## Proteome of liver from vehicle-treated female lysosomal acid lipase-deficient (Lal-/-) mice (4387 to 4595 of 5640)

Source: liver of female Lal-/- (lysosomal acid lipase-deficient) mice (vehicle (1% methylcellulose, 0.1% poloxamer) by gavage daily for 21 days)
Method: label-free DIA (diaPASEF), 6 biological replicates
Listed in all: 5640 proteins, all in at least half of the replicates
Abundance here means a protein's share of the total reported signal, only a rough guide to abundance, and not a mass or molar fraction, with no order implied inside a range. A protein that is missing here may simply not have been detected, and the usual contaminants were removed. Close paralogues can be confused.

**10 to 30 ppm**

Abcg1
Abhd10
Actr8
Ado
Aftph
Aim2
Akap10
Alg11
Ankrd13a
Anxa13
Arhgap10
Arhgef17
Arhgef18
Arih2
Armh3
Atg4b
Atp2c1
Atrx
B3gat3
B3glct
Baz1a
Bckdk
Bhmt2
Bicd2
Bri3bp
C5ar1
Cand2
Cblb
Cd81
Cdc27
Cdk19
Cebpz
Cep170
Cgnl1
Chchd1
Chd1l
Clasp1
Clmn
Cnpy3
Commd1
Crnkl1
Ctdp1
Cyp17a1
Cyp7a1
Ddx41
Ddx47
Ddx56
Dennd1a
Dennd4b
Dhx58
Dnajc1
Dop1b
Dr1
Dsc2
Dtnbp1
Dusp22
Efemp1
Eif4e2
Elp3
Enpp3
Eogt
Ercc3
Esrp2
Exosc10
F8a1
Fes
Fez2
Fmr1
Fto
Ftsj3
Gatm
Gga3
Golga1
Gpaa1
Gprin3
Gpx8
Gsk3a
Gtf2f1
Heatr5b
Hmgcr
Htatsf1
Ift22
Igkv5-48
Ikbip
Insr
Ints14
Ints4
Ints9
Irf9
Isy1
Itch
Itga6
Itga9
Ivns1abp
Kpna4
Krr1
Lias
Llph
Lpin2
Mapkapk3
Mbd2
Mff
Mfn2
Mfsd10
Micu2
Mknk1
Mmp14
Mmp2
Mrpl23
Mrpl34
Msh2
Ndufa4l2
Nherf2
Nol11
Nt5dc1
Nt5dc3
Nup160
Nup188
Nup58
Os9
Otulin
P01723 (Ig lambda-1 chain V region)
P4ha2
Pan2
Pank1
Pard3
Pard6g
Patl1
Pcnp
Pdgfra
Pdp1
Peak1
Pecam1
Pglyrp2
Phkg2
Pigk
Pik3cg
Pirb
Pitpnm1
Plcd1
Ppfibp1
Ppp1r12c
Ppp1r8
Prkaca
Prkra
Prox1
Prpf38a
Prps2
Ptcd2
Pten
Q5EBG8 (Uncharacterized protein C1orf50 homolog)
Q9CRC3 (UPF0235 protein C15orf40 homolog)
Rbbp5
Rbck1
Rbm28
Rcor1
Rpl7l1
Rrp12
Sbf1
Sdhaf1
Sigmar1
Sil1
Slc16a3
Slc39a4
Smg7
Smg8
Snap47
Snx7
Sparc
Spi1
Srgap2
Stap1
Sult1c2
Swi5
Tbc1d2b
Tbc1d5
Tex2
Tgfb1i1
Tgfbr1
Tgfbr3
Themis2
Thoc6
Tigar
Tjp3
Tlr7
Tmem175
Tmem254
Tnfaip8l2
Tor2a
Tox4
Trappc6b
Trappc9
Tsc1
Tsr2
Tubgcp3
Txnip
Txnrd3
Ube2g1
Uros
Utp14a
Vps8
Vrk2
Wars2
Washc3
Wdr45b
Xab2
Zbp1
Zc3h4
Zw10